Rattus norvegicus Hpn, Serine protease hepsin

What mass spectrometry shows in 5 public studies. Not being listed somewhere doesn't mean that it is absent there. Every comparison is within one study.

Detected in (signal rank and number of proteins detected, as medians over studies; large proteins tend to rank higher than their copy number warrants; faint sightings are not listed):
- liver  rank 1700 of 4600 (3 studies, 1200 to 4200)
- kidney tubules  rank 3600 of 5900 (1 study)

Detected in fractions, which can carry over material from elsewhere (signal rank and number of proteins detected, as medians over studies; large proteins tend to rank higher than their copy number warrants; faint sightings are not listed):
- liver, microsomes  rank 1300 of 5400 (1 study)